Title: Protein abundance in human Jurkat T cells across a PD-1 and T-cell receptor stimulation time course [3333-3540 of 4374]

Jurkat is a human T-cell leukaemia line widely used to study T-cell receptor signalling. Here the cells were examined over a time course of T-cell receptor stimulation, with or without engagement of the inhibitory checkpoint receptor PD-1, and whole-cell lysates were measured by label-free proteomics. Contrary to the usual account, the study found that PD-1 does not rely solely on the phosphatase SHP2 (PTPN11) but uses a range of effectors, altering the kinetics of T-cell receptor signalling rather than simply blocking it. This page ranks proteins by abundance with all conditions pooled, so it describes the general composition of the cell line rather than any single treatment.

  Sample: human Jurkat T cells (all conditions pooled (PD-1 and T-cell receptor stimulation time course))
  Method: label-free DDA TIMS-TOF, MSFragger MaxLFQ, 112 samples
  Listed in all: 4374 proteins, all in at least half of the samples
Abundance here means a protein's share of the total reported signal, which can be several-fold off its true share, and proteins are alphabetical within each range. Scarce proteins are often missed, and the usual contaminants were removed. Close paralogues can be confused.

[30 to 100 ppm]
gene,protein name
ABRAXAS2,BRISC complex subunit Abraxas 2
ACAD8,"Isobutyryl-CoA dehydrogenase, mitochondrial"
ACY1,Aminoacylase-1
AGAP2,"Arf-GAP with GTPase, ANK repeat and PH domain-containing protein 2"
AKT1,RAC-alpha serine/threonine-protein kinase
ANKHD1,Ankyrin repeat and KH domain-containing protein 1
AP1B1,AP-1 complex subunit beta-1
ARHGAP30,Rho GTPase-activating protein 30
ARMC10,Armadillo repeat-containing protein 10
ARMC8,Armadillo repeat-containing protein 8
ASAH1,Acid ceramidase
ATE1,Arginyl-tRNA--protein transferase 1
ATP2B1,Plasma membrane calcium-transporting ATPase 1
BCL7A,B-cell CLL/lymphoma 7 protein family member A
BMP2K,BMP-2-inducible protein kinase
BOLA1,BolA-like protein 1
BPTF,Nucleosome-remodeling factor subunit BPTF
BRD1,Bromodomain-containing protein 1
BRPF1,Peregrin
C17orf75,Protein Njmu-R1
C1orf50,Uncharacterized protein C1orf50
CAMSAP1,Calmodulin-regulated spectrin-associated protein 1
CASC3,Protein CASC3
CBL,E3 ubiquitin-protein ligase CBL
CCDC71,Coiled-coil domain-containing protein 71
CDC23,Cell division cycle protein 23 homolog
CDK4,Cyclin-dependent kinase 4
CEP131,Centrosomal protein of 131 kDa
CEP250,Centrosome-associated protein CEP250
CEP97,Centrosomal protein of 97 kDa
CHD2,Chromodomain-helicase-DNA-binding protein 2
CKAP2,Cytoskeleton-associated protein 2
CLASP1,CLIP-associating protein 1
CLCN3,H(+)/Cl(-) exchange transporter 3
CLIP1,CAP-Gly domain-containing linker protein 1
CLK3,Dual specificity protein kinase CLK3
COPS7A,COP9 signalosome complex subunit 7a
CRK,Adapter molecule crk
CYTH1,Cytohesin-1
DDX55,ATP-dependent RNA helicase DDX55
DHX29,ATP-dependent RNA helicase DHX29
DIDO1,Death-inducer obliterator 1
DIP2B,Disco-interacting protein 2 homolog B
DNAJC3,DnaJ homolog subfamily C member 3
DOCK7,Dedicator of cytokinesis protein 7
DPM3,Dolichol-phosphate mannosyltransferase subunit 3
DVL2,Segment polarity protein dishevelled homolog DVL-2
EAPP,E2F-associated phosphoprotein
ECE1,Endothelin-converting enzyme 1
EIF1B,Eukaryotic translation initiation factor 1b
EIF2B3,Translation initiation factor eIF2B subunit gamma
EMC8,ER membrane protein complex subunit 8
ERCC5,DNA excision repair protein ERCC-5
ERGIC3,Endoplasmic reticulum-Golgi intermediate compartment protein 3
ESS2,Splicing factor ESS-2 homolog
EXOC2,Exocyst complex component 2
EXOC3,Exocyst complex component 3
EXOSC6,Exosome complex component MTR3
FAHD2B,"Oxaloacetate tautomerase FAHD2B, mitochondrial"
FBXW11,F-box/WD repeat-containing protein 11
FGFR1OP2,FGFR1 oncogene partner 2
FIS1,Mitochondrial fission 1 protein
FRA10AC1,Protein FRA10AC1
GAN,Gigaxonin
GAS7,Growth arrest-specific protein 7
GATD1,Glutamine amidotransferase-like class 1 domain-containing protein 1
GFUS,GDP-L-fucose synthase
GIPC1,PDZ domain-containing protein GIPC1
GLB1,Beta-galactosidase
GNAO1,Guanine nucleotide-binding protein G(o) subunit alpha
GNB1L,Guanine nucleotide-binding protein subunit beta-like protein 1
GOLGA5,Golgin subfamily A member 5
GPX4,Phospholipid hydroperoxide glutathione peroxidase GPX4
GSDMD,Gasdermin-D
GYG1,Glycogenin-1
HAUS2,HAUS augmin-like complex subunit 2
HDAC4,Histone deacetylase 4
HERC4,Probable E3 ubiquitin-protein ligase HERC4
HSPA1L,Heat shock 70 kDa protein 1-like
IL2RG,Cytokine receptor common subunit gamma
ING5,Inhibitor of growth protein 5
INTS4,Integrator complex subunit 4
INTS5,Integrator complex subunit 5
ISCA2,"Iron-sulfur cluster assembly 2 homolog, mitochondrial"
ITSN2,Intersectin-2
JAGN1,Protein jagunal homolog 1
JAK1,Tyrosine-protein kinase JAK1
JAM3,Junctional adhesion molecule C
KCTD10,BTB/POZ domain-containing adapter for CUL3-mediated RhoA degradation protein 3
KGD4,Alpha-ketoglutarate dehydrogenase component 4
KHDC4,KH homology domain-containing protein 4
KIF23,Kinesin-like protein KIF23
KIFC1,Kinesin-like protein KIFC1
KLHDC4,Kelch domain-containing protein 4
LACTB2,Endoribonuclease LACTB2
LEMD3,Inner nuclear membrane protein Man1
LENG1,Leukocyte receptor cluster member 1
MAN2B1,Lysosomal alpha-mannosidase
MAP2K4,Dual specificity mitogen-activated protein kinase kinase 4
MAPKAPK2,MAP kinase-activated protein kinase 2
MARCHF5,E3 ubiquitin-protein ligase MARCHF5
MBLAC2,Acyl-coenzyme A thioesterase MBLAC2
MED12,Mediator of RNA polymerase II transcription subunit 12
MED27,Mediator of RNA polymerase II transcription subunit 27
MGME1,Mitochondrial genome maintenance exonuclease 1
MICAL1,[F-actin]-monooxygenase MICAL1
MMTAG2,Multiple myeloma tumor-associated protein 2
MPC2,Mitochondrial pyruvate carrier 2
MRGBP,MRG/MORF4L-binding protein
MRPL11,Large ribosomal subunit protein uL11m
MRPL45,Large ribosomal subunit protein mL45
MRPL53,Large ribosomal subunit protein mL53
MRPL9,Large ribosomal subunit protein bL9m
MRPS28,Small ribosomal subunit protein bS1m
MTMR1,Phosphatidylinositol-3-phosphate phosphatase MTMR1
NDE1,Nuclear distribution protein nudE homolog 1
NFKBIB,NF-kappa-B inhibitor beta
NFXL1,NF-X1-type zinc finger protein NFXL1
NHLRC2,NHL repeat-containing protein 2
NKIRAS2,NF-kappa-B inhibitor-interacting Ras-like protein 2
NOL7,U3 small nucleolar RNA-associated protein NOL7
NOP9,Nucleolar protein 9
NSD2,Histone-lysine N-methyltransferase NSD2
NSRP1,Nuclear speckle splicing regulatory protein 1
NT5C3A,Cytosolic 5'-nucleotidase 3A
NUDT16L1,Tudor-interacting repair regulator protein
NUDT4,Diphosphoinositol polyphosphate phosphohydrolase 2
OTUD5,OTU domain-containing protein 5
PARP16,Protein mono-ADP-ribosyltransferase PARP16
PAXBP1,PAX3- and PAX7-binding protein 1
PCYT1A,Choline-phosphate cytidylyltransferase A
PELP1,"Proline-, glutamic acid- and leucine-rich protein 1"
PHIP,PH-interacting protein
PLEKHA1,Pleckstrin homology domain-containing family A member 1
PLK1,Serine/threonine-protein kinase PLK1
PMS2,Mismatch repair endonuclease PMS2
POGLUT1,Protein O-glucosyltransferase 1
POLR1F,DNA-directed RNA polymerase I subunit RPA43
POLR2L,"DNA-directed RNA polymerases I, II, and III subunit RPABC5"
POLR3E,DNA-directed RNA polymerase III subunit RPC5
PPP1R9B,Neurabin-2
PPP2R5E,Serine/threonine-protein phosphatase 2A 56 kDa regulatory subunit epsilon isoform
PSD4,PH and SEC7 domain-containing protein 4
PSMG4,Proteasome assembly chaperone 4
PTPN23,Tyrosine-protein phosphatase non-receptor type 23
RAB4B,Ras-related protein Rab-4B
RAF1,RAF proto-oncogene serine/threonine-protein kinase
RALGAPB,Ral GTPase-activating protein subunit beta
RBM28,RNA-binding protein 28
RBM33,RNA-binding protein 33
RBM5,RNA-binding protein 5
RGS14,Regulator of G-protein signaling 14
RHOF,Rho-related GTP-binding protein RhoF
RIPK1,Receptor-interacting serine/threonine-protein kinase 1
RP2,Protein XRP2
SAMSN1,SAM domain-containing protein SAMSN-1
SCYL1,N-terminal kinase-like protein
SDF4,45 kDa calcium-binding protein
SEC14L6,SEC14-like protein 6
SFSWAP,"Splicing factor, suppressor of white-apricot homolog"
SGF29,SAGA-associated factor 29
SIRT2,NAD-dependent protein deacetylase sirtuin-2
SLAIN2,SLAIN motif-containing protein 2
SLX9,Ribosome biogenesis protein SLX9 homolog
SNAPIN,SNARE-associated protein Snapin
SNIP1,Smad nuclear-interacting protein 1
SNX8,Sorting nexin-8
SNX9,Sorting nexin-9
SORBS3,Vinexin
SPG21,Maspardin
SS18L1,Calcium-responsive transactivator
STAG1,Cohesin subunit SA-1
STRN3,Striatin-3
SUPV3L1,"ATP-dependent RNA helicase SUPV3L1, mitochondrial"
TAB1,TGF-beta-activated kinase 1 and MAP3K7-binding protein 1
TAF5,Transcription initiation factor TFIID subunit 5
TAF6,Transcription initiation factor TFIID subunit 6
TAX1BP3,Tax1-binding protein 3
TBPL1,TATA box-binding protein-like 1
TCF3,Transcription factor E2-alpha
TFCP2,Alpha-globin transcription factor CP2
TMA7,Translation machinery-associated protein 7
TMEM214,Transmembrane protein 214
TOR1A,Torsin-1A
TPMT,Thiopurine S-methyltransferase
TRAPPC2,Trafficking protein particle complex subunit 2
TRAPPC4,Trafficking protein particle complex subunit 4
TRAPPC6B,Trafficking protein particle complex subunit 6B
TRRAP,Transformation/transcription domain-associated protein
TTF2,Transcription termination factor 2
TVP23B,Golgi apparatus membrane protein TVP23 homolog B
UBE2Q1,Ubiquitin-conjugating enzyme E2 Q1
UPF2,Regulator of nonsense transcripts 2
USP4,Ubiquitin carboxyl-terminal hydrolase 4
UTP25,U3 small nucleolar RNA-associated protein 25 homolog
UTP3,Something about silencing protein 10
UVRAG,UV radiation resistance-associated gene protein
VPS33A,Vacuolar protein sorting-associated protein 33A
VPS53,Vacuolar protein sorting-associated protein 53 homolog
WBP4,WW domain-binding protein 4
WDR11,WD repeat-containing protein 11
WDR47,WD repeat-containing protein 47
WDR5,WD repeat-containing protein 5
YTHDC2,3'-5' RNA helicase YTHDC2
ZC3H11A,Zinc finger CCCH domain-containing protein 11A
ZC3H4,Zinc finger CCCH domain-containing protein 4
ZFPL1,Zinc finger protein-like 1
ZNF24,Zinc finger protein 24